**RPL7 – Large ribosomal subunit protein uL30 in Sus scrofa [A0A287A8T0]**

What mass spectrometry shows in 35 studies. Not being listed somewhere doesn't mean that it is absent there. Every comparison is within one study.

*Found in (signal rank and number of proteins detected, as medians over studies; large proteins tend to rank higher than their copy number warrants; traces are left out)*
- cecum  #54 of 3500 (1 study)
- pancreatic ductal organoids  #120 of 8300 (1 study)
- pancreas  #120 of 6500 (2 studies, 32 to 200)
- pituitary gland  #150 of 6400 (1 study)
- distal colon  #120 of 3200 (1 study)
- proximal colon  #140 of 3500 (1 study)
- IPEC-J2 cells (Sus scrofa with Salmonella enterica)  #120 of 2100 (1 study)
- lung  #260 of 6100 (1 study)
- IPEC-J2 cells  #160 of 2000 (1 study)
- duodenum  #220 of 3500 (1 study)
- ileum  #220 of 3300 (1 study)
- jejunum  #270 of 3500 (1 study)
- small intestine submucosa  #170 of 1300 (1 study)
- jejunum (Sus scrofa domesticus with Porcine epidemic diarrhea virus)  #170 of 1300 (1 study)
- left atrium  #370 of 5200 (1 study)
- right atrium  #420 of 5200 (1 study)
- right ventricle  #410 of 5000 (1 study)
- left ventricle  #430 of 5000 (1 study)
- stomach pylorus  #340 of 3000 (1 study)
- bladder urothelium  #140 of 490 (1 study)
- jejunum  #240 of 1300 (1 study)
- heart left ventricle  #390 of 3500 (1 study)
- articular cartilage  #160 of 520 (1 study)
- peripheral blood mononuclear cells  #380 of 2800 (1 study)
- longissimus dorsi muscle  #520 of 5100 (1 study)
- breast  #350 of 2200 (1 study)
- liver  #510 of 3700 (2 studies, 380 to 640)
- skeletal muscle  #500 of 3000 (1 study)
- kidney  #530 of 3300 (1 study)
- oocytes  #410 of 1700 (1 study)
- vocal fold  #400 of 1600 (1 study)
- artery  #470 of 2100 (1 study)
- heart  #500 of 2400 (1 study)
- granulosa cells  #590 of 3100 (1 study)
- cerebral cortex  #820 of 4600 (1 study)
- caudate nucleus  #900 of 5100 (1 study)
- anterior pituitary cells  #1100 of 6400 (1 study)
- glomerulus  #650 of 1400 (1 study)
- lung  #1200 of 4600 (1 study)
- stomach fundus  #910 of 2400 (1 study)
- heart  #710 of 1400 (1 study)
- airway leukocytes  #1200 of 2400 (1 study)
- lung upper lobe  #1500 of 2900 (1 study)
- lung lower lobe  #1800 of 3200 (1 study)

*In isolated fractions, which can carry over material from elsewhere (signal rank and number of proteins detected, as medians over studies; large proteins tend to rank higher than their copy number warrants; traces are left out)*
- small intestine, extracellular matrix  #93 of 700 (1 study)
- small intestine, decellularized extracellular matrix  #110 of 730 (1 study)
- liver, microsomes  #190 of 1800 (1 study)
- liver, microsomes  #180 of 1600 (1 study)
- stomach, decellularized extracellular matrix  #120 of 660 (1 study)
- breast, decellularized extracellular matrix  #320 of 1300 (1 study)
- gastric parietal cells, stimulation-associated vesicles  #500 of 2400 (1 study)
- gastric parietal cells, tubulovesicles  #510 of 2400 (1 study)
- artery, decellularized extracellular matrix  #600 of 2400 (1 study)

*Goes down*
- backfat of Ningxiang barrow pigs; 240 days vs 60 days of age: 1.5-fold (n=3)